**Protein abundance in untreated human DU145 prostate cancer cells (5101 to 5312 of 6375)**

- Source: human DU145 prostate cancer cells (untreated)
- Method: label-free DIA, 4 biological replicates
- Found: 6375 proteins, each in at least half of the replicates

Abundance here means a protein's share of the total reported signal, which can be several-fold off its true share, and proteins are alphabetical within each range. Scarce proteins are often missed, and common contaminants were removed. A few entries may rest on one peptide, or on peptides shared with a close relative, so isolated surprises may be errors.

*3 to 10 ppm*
- AAR2
- ABHD5
- ACP6
- AGO1
- ALG6
- AMD1
- ANKMY2
- ANKRD39
- ANKS1A
- ANTXR1
- APIP
- APPL2
- ARHGEF11
- ARL8A
- BCAP29
- BCL10
- BICC1
- BICRA
- BRD9
- C1GALT1C1
- C2CD5
- C2orf76
- CASP7
- CDC40
- CDCA2
- CDCA7L
- CDIN1
- CDK16
- CDYL
- CENPV
- CHMP4C
- CIAO3
- CLIC3
- CNOT6L
- COX16
- CPVL
- CRELD2
- CSNK1E
- CTDNEP1
- CUEDC1
- CXXC1
- D2HGDH
- DENND1A
- DHX34
- DHX40
- DIS3L2
- DNAJA4
- DNAJB2
- DNAJC16
- DNAJC19
- DNAJC21
- DNAJC30
- DOP1B
- DPH1
- DPP8
- DUSP14
- EPB41L5
- ERGIC2
- FAIM
- FAM171A1
- FAM234A
- FAM89B
- FBXO21
- FBXO3
- FCGRT
- FGD4
- FHL1
- FOXA1
- FUCA1
- FZR1
- GAB1
- GALC
- GALK2
- GCC2
- GLCCI1
- GPAT4
- GPSM1
- GRAMD1A
- GTF2H1
- GTPBP2
- HAUS2
- HTRA1
- HUS1
- ICA1
- INPP1
- IRAK4
- ITSN2
- KAT7
- KIF16B
- KIF18B
- KLHDC2
- KLHL11
- KLHL22
- L3HYPDH
- LAD1
- LAMB2
- LPIN2
- LRIF1
- LTO1
- MAN1A2
- MAP1S
- MAPK7
- MARCHF6
- MED14
- METTL2B
- MICALL1
- MINDY3
- MIOS
- MLST8
- MORF4L2
- MTM1
- NAF1
- NCOA4
- NDUFB7
- NEFM
- NKAP
- NMT2
- NSRP1
- NT5DC3
- NUDT22
- OPA3
- PAIP2
- PANK2
- PARL
- PCIF1
- PDZD8
- PEX14
- PGM5
- PHF2
- PINX1
- PITPNM1
- PLAUR
- POGLUT1
- POGZ
- POLR3A
- POT1
- PPP2R2D
- PRADC1
- PTPN3
- QRSL1
- RAB28
- RAB8B
- RARS2
- RASA1
- RCCD1
- RDH10
- RELCH
- RIF1
- RNF113A
- RPP25
- SAMD4A
- SAPCD2
- SCAF1
- SCLY
- SCOC
- SDE2
- SENP1
- SETX
- SEZ6L2
- SH3BP4
- SIPA1L3
- SIRT5
- SKP2
- SLC25A32
- SLC2A6
- SLC31A1
- SLC35E1
- SLC39A11
- SLC44A2
- SLU7
- SNX24
- SNX7
- SPECC1
- SPINDOC
- SPIRE1
- STEAP1B/STEAP1
- STEEP1
- SUN2
- SYNE2
- TADA1
- TAF5
- TAF8
- TBC1D10A
- TBC1D12
- TBC1D20
- TBPL1
- TCF3
- TMEM59
- TPRN
- TRAF7
- TRRAP
- TSC2
- TSC22D1
- TSEN15
- TTI1
- TTI2
- TUBB4A
- TUBGCP6
- UBE2E3
- UEVLD
- VAV2
- VMA12
- VPS13C
- WDR45
- WDR62
- YIPF6
- ZC3HC1
- ZCCHC3
- ZDHHC18
- ZMIZ2
- ZSWIM8
- ZZEF1